kdpB Potassium-transporting ATPase ATP-binding subunit in Pseudomonas aeruginosa

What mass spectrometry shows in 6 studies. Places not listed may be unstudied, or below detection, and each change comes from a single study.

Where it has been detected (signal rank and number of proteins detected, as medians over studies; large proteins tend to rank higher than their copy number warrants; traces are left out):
intracellular in epithelial cells (Pseudomonas aeruginosa with Homo sapiens) [rank 1500 of 4200 (1 study)]
cultured cells (Pseudomonas aeruginosa with Pseudomonas phage WCHPA-P1) [rank 1600 of 3400 (1 study)]
cultured cells (Pseudomonas aeruginosa with Pseudomonas phage phiKZ) [rank 2200 of 3300 (1 study)]

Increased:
Pseudomonas aeruginosa clinical isolate LESB58 grown in cation-adjusted Mueller-Hinton broth; carbenicillin (4 h) vs untreated 4 h control: 1.6-fold (n=4)
Pseudomonas aeruginosa UCBPP-PA14 cells in MOPS minimal medium; 24 h carbon starvation (after nitrogen starvation) vs 48 h nitrogen starvation: 2.1-fold (n=4)

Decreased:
Pseudomonas aeruginosa cultured in LB medium to early stationary phase; oxaborole-resistant mutant 5 vs wild type: 1.5-fold (n=4)
Pseudomonas aeruginosa cultured in LB medium to early stationary phase; oxaborole-resistant mutant 11 vs wild type: 1.5-fold (n=4)